# Homogentisic acid

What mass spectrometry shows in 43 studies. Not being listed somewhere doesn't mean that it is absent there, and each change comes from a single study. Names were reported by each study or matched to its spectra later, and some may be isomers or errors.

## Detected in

* blood plasma (Homo sapiens); 5 studies
* urine (Homo sapiens); 5 studies
* blood serum (Homo sapiens); 4 studies
* liver (Mus musculus); 2 studies
* eggs (Aedes albopictus); 1 study
* blood plasma (Capra hircus); 1 study
* milk (Capra hircus); 1 study
* pancreas (Homo sapiens); 1 study
* blood (Homo sapiens); 1 study
* pancreatic cyst fluid (Homo sapiens); 1 study
* cord blood plasma (Homo sapiens); 1 study
* liver (Homo sapiens); 1 study
* cerebrospinal fluid (Homo sapiens); 1 study
* jejunum lumen (Homo sapiens); 1 study
* intestinal lumen (Homo sapiens); 1 study
* stool (Homo sapiens); 1 study
* feces (Homo sapiens); 1 study
* left ventricle (Homo sapiens); 1 study
* right ventricle (Homo sapiens); 1 study
* kidney cortex (Mus musculus); 1 study
* CD8+ T cells (Mus musculus); 1 study
* hippocampus (Mus musculus); 1 study
* hypothalamus (Mus musculus); 1 study
* medulla (Mus musculus); 1 study
* midbrain (Mus musculus); 1 study
* olfactory bulb (Mus musculus); 1 study
* pons (Mus musculus); 1 study
* thalamus (Mus musculus); 1 study
* basal ganglia (Mus musculus); 1 study
* cecal contents (Mus musculus); 1 study
* cecal contents (Mus musculus with Eggerthella lenta); 1 study
* large intestine contents (Mus musculus); 1 study
* large intestine contents (Mus musculus with Eggerthella lenta); 1 study
* small intestine contents (Mus musculus); 1 study
* small intestine contents (Mus musculus with Eggerthella lenta); 1 study
* dorsal root ganglion (Mus musculus); 1 study
* bone marrow-derived macrophages (Mus musculus); 1 study
* blood serum (Mus musculus); 1 study
* heart (Mus musculus); 1 study
* feces (Mus musculus); 1 study
* amniotic fluid (Rattus norvegicus); 1 study
* lung (Rattus norvegicus); 1 study
* blood plasma (Tamiasciurus hudsonicus); 1 study
* flag leaf (Triticum aestivum); 1 study
* tadpole (Xenopus tropicalis); 1 study
* whole tadpole (Xenopus tropicalis); 1 study

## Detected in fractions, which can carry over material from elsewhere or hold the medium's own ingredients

* reactor water, culture medium (microbial community); 1 study

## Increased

* Cox10 knockout vs Cox10 floxed control — liver of adult mice with AAV-mediated hepatocyte Cox10 deletion or floxed controls — 2x (n=5)
* 2-deoxyglucose injection vs tracer-only injection — whole stage 41-43 Xenopus tropicalis tadpoles — 1.8x (n=4)
* human IMPDH2 S160del overexpression vs uninjected — whole stage 41 Xenopus tropicalis tadpoles — 2.2x (n=5)
* human IMPDH2 S160del vs wild-type human IMPDH2 overexpression — whole stage 41 Xenopus tropicalis tadpoles — 2.4x (n=5)

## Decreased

* colorectal adenoma vs healthy controls — human feces — 3.2x (n=30)
* colorectal cancer vs healthy controls — human feces — 3.4x (n=30)